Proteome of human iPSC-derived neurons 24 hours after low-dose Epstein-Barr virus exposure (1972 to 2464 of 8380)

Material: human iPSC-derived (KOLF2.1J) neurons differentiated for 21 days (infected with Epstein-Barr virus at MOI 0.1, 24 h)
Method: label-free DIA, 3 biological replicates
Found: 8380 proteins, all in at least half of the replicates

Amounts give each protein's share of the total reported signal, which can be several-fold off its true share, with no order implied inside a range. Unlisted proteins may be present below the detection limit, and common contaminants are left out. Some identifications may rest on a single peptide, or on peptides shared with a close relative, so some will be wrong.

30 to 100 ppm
AAGAB (Alpha- and gamma-adaptin-binding protein p34); AARS2 (Alanine--tRNA ligase, mitochondrial); ABI1 (Abl interactor 1); ACAA1 (3-ketoacyl-CoA thiolase, peroxisomal); ACAD9 (Complex I assembly factor ACAD9, mitochondrial); ACADVL (Very long-chain specific acyl-CoA dehydrogenase, mitochondrial); ACBD3 (Golgi resident protein GCP60); ADAM10 (Disintegrin and metalloproteinase domain-containing protein 10); ADGRG1 (Adhesion G-protein coupled receptor G1); ADPRS (ADP-ribosylhydrolase ARH3); ADSL (Adenylosuccinate lyase); AGAP1 (Arf-GAP with GTPase, ANK repeat and PH domain-containing protein 1); AGTPBP1 (Cytosolic carboxypeptidase 1); AMPH (Amphiphysin); ANK3 (Ankyrin-3); ANKMY2 (Ankyrin repeat and MYND domain-containing protein 2); ANXA7 (Annexin A7); AP5Z1 (AP-5 complex subunit zeta-1); APOOL (MICOS complex subunit MIC27).
ARFGAP1 (ADP-ribosylation factor GTPase-activating protein 1); ARFGAP2 (ADP-ribosylation factor GTPase-activating protein 2); ARHGAP21 (Rho GTPase-activating protein 21); ARID3B (AT-rich interactive domain-containing protein 3B); ARMC1 (Armadillo repeat-containing protein 1); ARMC10 (Armadillo repeat-containing protein 10); ARMC6 (Armadillo repeat-containing protein 6); ARMCX1 (Armadillo repeat-containing X-linked protein 1); ARPC5L (Actin-related protein 2/3 complex subunit 5-like protein); ARRB2 (Beta-arrestin-2); ARSA (Arylsulfatase A); ARVCF (Splicing regulator ARVCF); ASAP1 (Arf-GAP with SH3 domain, ANK repeat and PH domain-containing protein 1); ASIC1 (Acid-sensing ion channel 1); ATG4B (Cysteine protease ATG4B); ATP13A1 (Endoplasmic reticulum transmembrane helix translocase); ATP2B4 (Plasma membrane calcium-transporting ATPase 4); ATP5F1D (ATP synthase F(1) complex subunit delta, mitochondrial); ATP8A2 (Phospholipid-transporting ATPase IB).
ATXN7L3B (Ataxin-7-like protein 3B); AUH (Methylglutaconyl-CoA hydratase, mitochondrial); B3GAT2/B3GAT3 (Galactosylgalactosylxylosylprotein 3-beta-glucuronosyltransferase 2); BAZ1B (Tyrosine-protein kinase BAZ1B); BCKDHA (2-oxoisovalerate dehydrogenase subunit alpha, mitochondrial); BCS1L (Mitochondrial chaperone BCS1); BIN1 (Myc box-dependent-interacting protein 1); BTBD17 (BTB/POZ domain-containing protein 17); C1QTNF4 (Complement C1q tumor necrosis factor-related protein 4); C2CD5 (C2 domain-containing protein 5); CACNA2D2 (Voltage-dependent calcium channel subunit alpha-2/delta-2); CACNB3 (Voltage-dependent L-type calcium channel subunit beta-3); CAMK1D (Calcium/calmodulin-dependent protein kinase type 1D); CAMK2A (Calcium/calmodulin-dependent protein kinase type II subunit alpha); CAMK2D (Calcium/calmodulin-dependent protein kinase type II subunit delta); CAMSAP1 (Calmodulin-regulated spectrin-associated protein 1); CAMSAP2 (Calmodulin-regulated spectrin-associated protein 2); CAPN5 (Calpain-5); CBL (E3 ubiquitin-protein ligase CBL).
CBX3 (Chromobox protein homolog 3); CCAR1 (Cell division cycle and apoptosis regulator protein 1); CCDC50 (Coiled-coil domain-containing protein 50); CD276 (CD276 antigen); CD81 (CD81 antigen); CDC5L (Cell division cycle 5-like protein); CDH4 (Cadherin-4); CEPT1 (Choline/ethanolaminephosphotransferase 1); CERS6 (Ceramide synthase 6); CES1 (Liver carboxylesterase 1); CHID1 (Chitinase domain-containing protein 1); CHMP1A (Charged multivesicular body protein 1a); CHMP3 (Charged multivesicular body protein 3); CHMP4C/CHMP4B (Charged multivesicular body protein 4c); CHMP7 (Charged multivesicular body protein 7); CHN1 (N-chimaerin); CHTOP (Chromatin target of PRMT1 protein); CIAPIN1 (Anamorsin); CLCN3 (H(+)/Cl(-) exchange transporter 3).
CLPB (Mitochondrial disaggregase); CLPP (ATP-dependent Clp protease proteolytic subunit, mitochondrial); CLTCL1 (Clathrin heavy chain 2); CLUH (Clustered mitochondria protein homolog); CMIP (C-Maf-inducing protein); CNTNAP2 (Contactin-associated protein-like 2); COX20 (Cytochrome c oxidase assembly protein COX20, mitochondrial); COX7C (Cytochrome c oxidase subunit 7C, mitochondrial); CPD (Carboxypeptidase D); CPEB4 (Cytoplasmic polyadenylation element-binding protein 4); CPOX (Oxygen-dependent coproporphyrinogen-III oxidase, mitochondrial); CRYZ (Quinone oxidoreductase); CSNK1G2/CSNK1G1/CSNK1G3 (Casein kinase I isoform gamma-2); CYGB (Cytoglobin); DAB2IP (Disabled homolog 2-interacting protein); DAP3 (Small ribosomal subunit protein mS29); DBI (Acyl-CoA-binding protein); DBT (Lipoamide acyltransferase component of branched-chain alpha-keto acid dehydrogenase complex, mitochondrial); DCAKD (Dephospho-CoA kinase domain-containing protein).
DCLK2 (Serine/threonine-protein kinase DCLK2); DDI2 (Protein DDI1 homolog 2); DDX23 (Probable ATP-dependent RNA helicase DDX23); DDX42 (ATP-dependent RNA helicase DDX42); DDX46 (Probable ATP-dependent RNA helicase DDX46); DGUOK (Deoxyguanosine kinase, mitochondrial); DIAPH1 (Protein diaphanous homolog 1); DICER1 (Endoribonuclease Dicer); DNAJC8 (DnaJ homolog subfamily C member 8); DRG1 (Developmentally-regulated GTP-binding protein 1); DST (Dystonin); EDC3 (Enhancer of mRNA-decapping protein 3); EFHD2 (EF-hand domain-containing protein D2); EFNB3 (Ephrin-B3); EHD4/EHD3 (EH domain-containing protein 4); EI24 (Etoposide-induced protein 2.4 homolog); EIF2A (Eukaryotic translation initiation factor 2A); EIF2B2 (Translation initiation factor eIF2B subunit beta); EIF3J (Eukaryotic translation initiation factor 3 subunit J).
EIF4G3 (Eukaryotic translation initiation factor 4 gamma 3); ELOVL5 (Very long chain fatty acid elongase 5); EMC3 (ER membrane protein complex subunit 3); EMC7 (Endoplasmic reticulum membrane protein complex subunit 7); EML5 (Echinoderm microtubule-associated protein-like 5); EPHB3 (Ephrin type-B receptor 3); EPS15L1 (Epidermal growth factor receptor substrate 15-like 1); ERH (Enhancer of rudimentary homolog); ERI3 (ERI1 exoribonuclease 3); ERLIN1 (Erlin-1); EVL (Ena/VASP-like protein); EXOC1 (Exocyst complex component 1); EXOC6B (Exocyst complex component 6B); EXOG (Nuclease EXOG, mitochondrial); FAF1 (FAS-associated factor 1); FBXO22 (F-box only protein 22); FBXO41 (F-box only protein 41); FDXR (NADPH:adrenodoxin oxidoreductase, mitochondrial); FERMT2/FERMT1 (Fermitin family homolog 2).
FIBP (Acidic fibroblast growth factor intracellular-binding protein); FIP1L1 (Pre-mRNA 3'-end-processing factor FIP1); FLAD1 (FAD synthase); FNTA (Protein farnesyltransferase/geranylgeranyltransferase type-1 subunit alpha); FNTB (Protein farnesyltransferase subunit beta); FUBP1 (Far upstream element-binding protein 1); FYTTD1 (UAP56-interacting factor); GABARAPL1 (Gamma-aminobutyric acid receptor-associated protein-like 1); GABRA3 (Gamma-aminobutyric acid receptor subunit alpha-3); GADD45GIP1 (Large ribosomal subunit protein mL64); GALE (UDP-glucose 4-epimerase); GALK1 (Galactokinase); GALNT2 (Polypeptide N-acetylgalactosaminyltransferase 2); GAR1 (H/ACA ribonucleoprotein complex subunit 1); GBA1 (Lysosomal acid glucosylceramidase); GFPT1 (Glutamine--fructose-6-phosphate aminotransferase [isomerizing] 1); GGA1 (ADP-ribosylation factor-binding protein GGA1); GGPS1 (Geranylgeranyl pyrophosphate synthase); GHITM (Growth hormone-inducible transmembrane protein).
GLDC (Glycine dehydrogenase (decarboxylating), mitochondrial); GMDS (GDP-mannose 4,6 dehydratase); GMPPB (Mannose-1-phosphate guanylyltransferase catalytic subunit beta); GMPR2 (GMP reductase 2); GNS (N-acetylglucosamine-6-sulfatase); GPRIN1 (G protein-regulated inducer of neurite outgrowth 1); GRIP1 (Glutamate receptor-interacting protein 1); GRK5 (G protein-coupled receptor kinase 5); GSN (Gelsolin); GSTZ1 (Maleylacetoacetate isomerase); GTF2F1 (General transcription factor IIF subunit 1); GTF2F2 (General transcription factor IIF subunit 2); GYS1 (Glycogen [starch] synthase, muscle); HBS1L (HBS1-like protein); HDHD5 (Haloacid dehalogenase-like hydrolase domain-containing 5); HECW1 (E3 ubiquitin-protein ligase HECW1); HERC4 (Probable E3 ubiquitin-protein ligase HERC4); HIBADH (3-hydroxyisobutyrate dehydrogenase, mitochondrial); HID1 (Protein HID1).
HINT2 (Adenosine 5'-monophosphoramidase HINT2); HSD17B7 (3-keto-steroid reductase/17-beta-hydroxysteroid dehydrogenase 7); HTATSF1 (17S U2 SnRNP complex component HTATSF1); IDH3B (Isocitrate dehydrogenase [NAD] subunit beta, mitochondrial); IDH3G (Isocitrate dehydrogenase [NAD] subunit gamma, mitochondrial); IK (Protein Red); IMPDH1 (Inosine-5'-monophosphate dehydrogenase 1); IPO4 (Importin-4); IQSEC1 (IQ motif and SEC7 domain-containing protein 1); ISOC2 (Isochorismatase domain-containing protein 2); ITFG1 (T-cell immunomodulatory protein); ITM2B (Integral membrane protein 2B); ITSN1 (Intersectin-1); JAGN1 (Protein jagunal homolog 1); KCNQ2 (Potassium voltage-gated channel subfamily KQT member 2); KIAA0513 (Uncharacterized protein KIAA0513); KIAA0930 (Uncharacterized protein KIAA0930); KIF5A (Kinesin heavy chain isoform 5A); KIFAP3/UFL1 (Kinesin-associated protein 3).
KRT8 (Keratin, type II cytoskeletal 8); KSR2/KSR1 (Kinase suppressor of Ras 2); LAMTOR2 (Ragulator complex protein LAMTOR2); LAMTOR3 (Ragulator complex protein LAMTOR3); LARS2 (Leucine--tRNA ligase, mitochondrial); LAS1L (Ribosomal biogenesis protein LAS1L); LBR (Delta(14)-sterol reductase LBR); LGALSL (Galectin-related protein); LGI2 (Leucine-rich repeat LGI family member 2); LIG3 (DNA ligase 3); LMAN2L (VIP36-like protein); LRRFIP1 (Leucine-rich repeat flightless-interacting protein 1); LRSAM1 (E3 ubiquitin-protein ligase LRSAM1); LSM2 (U6 snRNA-associated Sm-like protein LSm2); MADD (MAP kinase-activating death domain protein); MAOA (Amine oxidase [flavin-containing] A); MAPK10 (Mitogen-activated protein kinase 10); MAPK12 (Mitogen-activated protein kinase 12); MARCHF5 (E3 ubiquitin-protein ligase MARCHF5).
MAST1 (Microtubule-associated serine/threonine-protein kinase 1); MAT2B (Methionine adenosyltransferase 2 subunit beta); MB21D2 (Nucleotidyltransferase MB21D2); MBLAC2 (Acyl-coenzyme A thioesterase MBLAC2); MCCC2 (Methylcrotonoyl-CoA carboxylase beta chain, mitochondrial); MCM4 (DNA replication licensing factor MCM4); MCM5 (DNA replication licensing factor MCM5); MCM7 (DNA replication licensing factor MCM7); ME3 (NADP-dependent malic enzyme, mitochondrial); METAP1 (Methionine aminopeptidase 1); METAP2 (Methionine aminopeptidase 2); MFSD10 (Major facilitator superfamily domain-containing protein 10); MGST1 (Microsomal glutathione S-transferase 1); MOB1B/MOB1A (MOB kinase activator 1B); MOB4 (MOB-like protein phocein); MPP3 (MAGUK p55 subfamily member 3); MRPL11 (Large ribosomal subunit protein uL11m); MRPL13 (Large ribosomal subunit protein uL13m); MRPL15 (Large ribosomal subunit protein uL15m).
MRPL16 (Large ribosomal subunit protein uL16m); MRPL3 (Large ribosomal subunit protein uL3m); MRPL38 (Large ribosomal subunit protein mL38); MRPL39 (Large ribosomal subunit protein mL39); MRPL4 (Large ribosomal subunit protein uL4m); MRPL41 (Large ribosomal subunit protein mL41); MRPL47 (Large ribosomal subunit protein uL29m); MRPL55 (Large ribosomal subunit protein mL55); MRPS10 (Small ribosomal subunit protein uS10m); MRPS18B (Small ribosomal subunit protein mS40); MRPS27 (Small ribosomal subunit protein mS27); MRPS5 (Small ribosomal subunit protein uS5m); MRPS7 (Small ribosomal subunit protein uS7m); MRRF (Ribosome-recycling factor, mitochondrial); MSH6 (DNA mismatch repair protein Msh6); MT-ND2 (NADH-ubiquinone oxidoreductase chain 2); MTHFD2 (Bifunctional methylenetetrahydrofolate dehydrogenase/cyclohydrolase, mitochondrial); MTMR1 (Phosphatidylinositol-3-phosphate phosphatase MTMR1); MTMR2 (Phosphatidylinositol-3,5-bisphosphate 3-phosphatase MTMR2).
MTMR9 (Myotubularin-related protein 9); MVB12B (Multivesicular body subunit 12B); NAA10 (N-alpha-acetyltransferase 10); NAA50 (N-alpha-acetyltransferase 50); NARS2 (Asparaginyl-tRNA synthetase); NAT10 (RNA cytidine acetyltransferase); NAT14 (Probable N-acetyltransferase 14); NCALD (Neurocalcin-delta); NCBP2 (Nuclear cap-binding protein subunit 2); NDUFA5 (NADH dehydrogenase [ubiquinone] 1 alpha subcomplex subunit 5); NDUFA6 (NADH dehydrogenase [ubiquinone] 1 alpha subcomplex subunit 6); NDUFA8 (NADH dehydrogenase [ubiquinone] 1 alpha subcomplex subunit 8); NDUFAB1 (Acyl carrier protein, mitochondrial); NDUFB3 (NADH dehydrogenase [ubiquinone] 1 beta subcomplex subunit 3); NDUFB9 (NADH dehydrogenase [ubiquinone] 1 beta subcomplex subunit 9); NDUFV2 (NADH dehydrogenase [ubiquinone] flavoprotein 2, mitochondrial); NHP2 (H/ACA ribonucleoprotein complex subunit 2); NLGN4X/NLGN4Y (Neuroligin-4, X-linked); NME3 (Nucleoside diphosphate kinase 3).
NQO2 (Ribosyldihydronicotinamide dehydrogenase [quinone]); NRDC (Nardilysin); NRXN1 (Neurexin-1); NSUN2 (RNA cytosine C(5)-methyltransferase NSUN2); NTPCR (Cancer-related nucleoside-triphosphatase); NUDT16 (U8 snoRNA-decapping enzyme); NUDT2 (Bis(5'-nucleosyl)-tetraphosphatase [asymmetrical]); NUDT5 (ADP-sugar pyrophosphatase); NUP107 (Nuclear pore complex protein Nup107); NUP160 (Nuclear pore complex protein Nup160); NUP205 (Nuclear pore complex protein Nup205); NUP98 (Nuclear pore complex protein Nup98-Nup96); NXF1 (Nuclear RNA export factor 1); OCRL (Inositol polyphosphate 5-phosphatase OCRL); OLFM1 (Noelin); OSBPL9 (Oxysterol-binding protein-related protein 9); OSGEP (tRNA N6-adenosine threonylcarbamoyltransferase); PACSIN2 (Protein kinase C and casein kinase substrate in neurons protein 2); PALLD (Palladin).
PANX1 (Pannexin-1); PC (Pyruvate carboxylase, mitochondrial); PCDHA3/PCDHA7/PCDHA6/… (Protocadherin alpha-3); PCDHGB6 (Protocadherin gamma-B6); PCNA (Proliferating cell nuclear antigen); PCSK1 (Neuroendocrine convertase 1); PDE2A (cGMP-dependent 3',5'-cyclic phosphodiesterase); PDHX (Pyruvate dehydrogenase protein X component, mitochondrial); PDK1 ([Pyruvate dehydrogenase (acetyl-transferring)] kinase isozyme 1, mitochondrial); PDP1 ([Pyruvate dehydrogenase [acetyl-transferring]]-phosphatase 1, mitochondrial); PDPK1 (3-phosphoinositide-dependent protein kinase 1); PDXDC2P/PDXDC1 (Putative pyridoxal-dependent decarboxylase domain-containing protein 2); PEX11B (Peroxisomal membrane protein 11B); PGAM2 (Phosphoglycerate mutase 2); PHF5A (PHD finger-like domain-containing protein 5A); PHF6 (PHD finger protein 6); PIGK (GPI-anchor transamidase); PIGS (GPI-anchor transamidase component PIGS); PIP4K2A (Phosphatidylinositol 5-phosphate 4-kinase type-2 alpha).
PIP4P2 (Type 2 phosphatidylinositol 4,5-bisphosphate 4-phosphatase); PITPNB (Phosphatidylinositol transfer protein beta isoform); PITPNM1 (Membrane-associated phosphatidylinositol transfer protein 1); PITRM1 (Presequence protease, mitochondrial); PLCD1 (1-phosphatidylinositol 4,5-bisphosphate phosphodiesterase delta-1); PLCL2 (Inactive phospholipase C-like protein 2); PLEKHA5 (Pleckstrin homology domain-containing family A member 5); PLXNA2 (Plexin-A2); PNPO (Pyridoxine-5'-phosphate oxidase); PNPT1 (Polyribonucleotide nucleotidyltransferase 1, mitochondrial); POLR2C (DNA-directed RNA polymerase II subunit RPB3); PPCS (Phosphopantothenate--cysteine ligase); PPFIA2 (Liprin-alpha-2); PPIG (Peptidyl-prolyl cis-trans isomerase G); PPM1G (Protein phosphatase 1G); PPP3CC (Serine/threonine-protein phosphatase 2B catalytic subunit gamma isoform); PPP6R3 (Serine/threonine-protein phosphatase 6 regulatory subunit 3); PPT1 (Palmitoyl-protein thioesterase 1); PQBP1 (Polyglutamine-binding protein 1).
PREB (Guanine nucleotide-exchange factor SEC12); PRKAA1 (5'-AMP-activated protein kinase catalytic subunit alpha-1); PRKAB1 (5'-AMP-activated protein kinase subunit beta-1); PRKAG2/PRKAG1 (5'-AMP-activated protein kinase subunit gamma-2); PRKAR1A (cAMP-dependent protein kinase type I-alpha regulatory subunit); PRKCD (Protein kinase C delta type); PRMT2 (Protein arginine N-methyltransferase 2); PRNP (Major prion protein); PRRT2 (Proline-rich transmembrane protein 2); PSD2 (PH and SEC7 domain-containing protein 2); PSME3 (Proteasome activator complex subunit 3); PTCD3 (Small ribosomal subunit protein mS39); PTPN23 (Tyrosine-protein phosphatase non-receptor type 23); PTPN9 (Tyrosine-protein phosphatase non-receptor type 9); PTPRF (Receptor-type tyrosine-protein phosphatase F); PTTG1IP (Pituitary tumor-transforming gene 1 protein-interacting protein); PWP1 (Periodic tryptophan protein 1 homolog); PYCR2 (Pyrroline-5-carboxylate reductase 2); QTRT1 (Queuine tRNA-ribosyltransferase catalytic subunit 1).
RABGGTB (Geranylgeranyl transferase type-2 subunit beta); RAD23A/RAD23B (UV excision repair protein RAD23 homolog A); RANGAP1 (Ran GTPase-activating protein 1); RAP1GAP (Rap1 GTPase-activating protein 1); RAP1GAP2 (Rap1 GTPase-activating protein 2); RAP2A (Ras-related protein Rap-2a); RAP2B (Ras-related protein Rap-2b); RBM12 (RNA-binding protein 12); RBM12B (RNA-binding protein 12B); RBM17 (Splicing factor 45); RECQL (ATP-dependent DNA helicase Q1); RELCH (RAB11-binding protein RELCH); REM2 (GTP-binding protein REM 2); REPS1 (RalBP1-associated Eps domain-containing protein 1); RMDN3 (Regulator of microtubule dynamics protein 3); RPA3 (Replication protein A 14 kDa subunit); RPLP1 (Large ribosomal subunit protein P1); RRAGA/RRAGB (Ras-related GTP-binding protein A); RRM1 (Ribonucleoside-diphosphate reductase large subunit).
RUFY2 (RUN and FYVE domain-containing protein 2); RUSF1 (RUS family member 1); SACS (Sacsin); SAMHD1 (Deoxynucleoside triphosphate triphosphohydrolase SAMHD1); SBF1 (Myotubularin-related protein 5); SCAMP3 (Secretory carrier-associated membrane protein 3); SCAMP4 (Secretory carrier-associated membrane protein 4); SCARB2 (Lysosome membrane protein 2); SCN4A/SCN1A/SCN8A/… (Sodium channel protein type 4 subunit alpha); SCP2 (Sterol carrier protein 2); SCYL1 (N-terminal kinase-like protein); SCYL2 (SCY1-like protein 2); SDF2 (Stromal cell-derived factor 2); SEC13 (Protein SEC13 homolog); SEC24B (Protein transport protein Sec24B); SEC62 (Translocation protein SEC62); SELENOH (Selenoprotein H); SEMA4C (Semaphorin-4C); SEPTIN8 (Septin-8).
SEZ6L2 (Seizure 6-like protein 2); SF3A2 (Splicing factor 3A subunit 2); SF3A3 (Splicing factor 3A subunit 3); SH2B2 (SH2B adapter protein 2); SHPK (Sedoheptulokinase); SHPRH (E3 ubiquitin-protein ligase SHPRH); SKP1 (S-phase kinase-associated protein 1); SLC1A2 (Excitatory amino acid transporter 2); SLC22A17 (Solute carrier family 22 member 17); SLC29A1 (Equilibrative nucleoside transporter 1); SLC30A9 (Proton-coupled zinc antiporter SLC30A9, mitochondrial); SLC4A8 (Electroneutral sodium bicarbonate exchanger 1); SLC5A6 (Sodium-dependent multivitamin transporter); SLC7A1 (High affinity cationic amino acid transporter 1); SLC8A2 (Sodium/calcium exchanger 2); SLIRP (SRA stem-loop-interacting RNA-binding protein, mitochondrial); SLK (STE20-like serine/threonine-protein kinase); SMAP2 (Stromal membrane-associated protein 2); SNRNP27 (U4/U6.U5 small nuclear ribonucleoprotein 27 kDa protein).
SNX27 (Sorting nexin-27); SNX9 (Sorting nexin-9); SON (Protein SON); SORCS2 (VPS10 domain-containing receptor SorCS2); SPAST (Spastin); SPCS1 (Signal peptidase complex subunit 1); SRGAP1/SRGAP2B (SLIT-ROBO Rho GTPase-activating protein 1); SRI (Sorcin); SRP19 (Signal recognition particle 19 kDa protein); SRP54 (Signal recognition particle subunit SRP54); SRR (Serine racemase); SRSF12 (Serine/arginine-rich splicing factor 12); SRSF5 (Serine/arginine-rich splicing factor 5); SSR1 (Translocon-associated protein subunit alpha); SSR3 (Translocon-associated protein subunit gamma); STAU2 (Double-stranded RNA-binding protein Staufen homolog 2); STK3/STK4 (Serine/threonine-protein kinase 3); STRN (Striatin); STRN3 (Striatin-3).
STX1A (Syntaxin-1A); SULT4A1 (Sulfotransferase 4A1); SUMO1/SUMO1P1 (Small ubiquitin-related modifier 1); SURF1 (Surfeit locus protein 1); SYN2 (Synapsin-2); SYN3 (Synapsin-3); SYT5 (Synaptotagmin-5); TANC2 (Protein TANC2); TBC1D13 (TBC1 domain family member 13); TBCC (Tubulin-specific chaperone C); TBCE (Tubulin-specific chaperone E); TBRG4 (FAST kinase domain-containing protein 4); TCEA1/TCEA2 (Transcription elongation factor A protein 1); TCERG1 (Transcription elongation regulator 1); TENM4 (Teneurin-4); THSD7A (Thrombospondin type-1 domain-containing protein 7A); TIA1 (Cytotoxic granule associated RNA binding protein TIA1); TKFC (Triokinase/FMN cyclase); TLE3/TLE2/TLE1/… (Transducin-like enhancer protein 3).
TM9SF3 (Transmembrane 9 superfamily member 3); TMED4 (Transmembrane emp24 domain-containing protein 4); TMED8 (Protein TMED8); TMEM205 (Transmembrane protein 205); TMEM65 (Transmembrane protein 65); TMX2 (Thioredoxin-related transmembrane protein 2); TMX3 (Protein disulfide-isomerase TMX3); TNKS1BP1 (182 kDa tankyrase-1-binding protein); TPM3 (Tropomyosin alpha-3 chain); TRAPPC1 (Trafficking protein particle complex subunit 1); TRIM36 (E3 ubiquitin-protein ligase TRIM36); TRNT1 (CCA tRNA nucleotidyltransferase 1, mitochondrial); TSPAN31/TSPAN13 (Tetraspanin-31); TTBK1 (Tau-tubulin kinase 1); TTC5 (Tetratricopeptide repeat protein 5); TUBG1 (Tubulin gamma-1 chain); TXNDC9 (Thioredoxin domain-containing protein 9); U2SURP (U2 snRNP-associated SURP motif-containing protein); UBE2E1 (Ubiquitin-conjugating enzyme E2 E1).
UBE4B (Ubiquitin conjugation factor E4 B); UBLCP1 (Ubiquitin-like domain-containing CTD phosphatase 1); UBTF (Nucleolar transcription factor 1); UBXN1 (UBX domain-containing protein 1); UBXN6 (UBX domain-containing protein 6); UCHL5 (Ubiquitin carboxyl-terminal hydrolase isozyme L5); UFC1 (Ubiquitin-fold modifier-conjugating enzyme 1); UGDH (UDP-glucose 6-dehydrogenase); UNC13A (Protein unc-13 homolog A); UNC5C (Netrin receptor UNC5C); UPF2 (Regulator of nonsense transcripts 2); UROD (Uroporphyrinogen decarboxylase); USP15 (Ubiquitin carboxyl-terminal hydrolase 15); USP22 (Ubiquitin carboxyl-terminal hydrolase 22); USP47 (Ubiquitin carboxyl-terminal hydrolase 47); VPS13A (Intermembrane lipid transfer protein VPS13A); VPS13C (Intermembrane lipid transfer protein VPS13C); VPS16 (Vacuolar protein sorting-associated protein 16 homolog); VPS4B (Vacuolar protein sorting-associated protein 4B).
VPS51 (Vacuolar protein sorting-associated protein 51 homolog); VWA5A (von Willebrand factor A domain-containing protein 5A); WASF1 (Actin-binding protein WASF1); WASHC4 (WASH complex subunit 4); WASHC5 (WASH complex subunit 5); WASL (Actin nucleation-promoting factor WASL); WDR44 (WD repeat-containing protein 44); WDR48 (WD repeat-containing protein 48); WIPI2 (WD repeat domain phosphoinositide-interacting protein 2); XPR1 (Solute carrier family 53 member 1); XRCC1 (DNA repair protein XRCC1); XRN2 (5'-3' exoribonuclease 2); YTHDF1/YTHDF3 (YTH domain-containing family protein 1); ZC3H15 (Zinc finger CCCH domain-containing protein 15); ZFR (Zinc finger RNA-binding protein); ZFYVE1 (Zinc finger FYVE domain-containing protein 1); ZNF326 (DBIRD complex subunit ZNF326); ZNF638 (Zinc finger protein 638).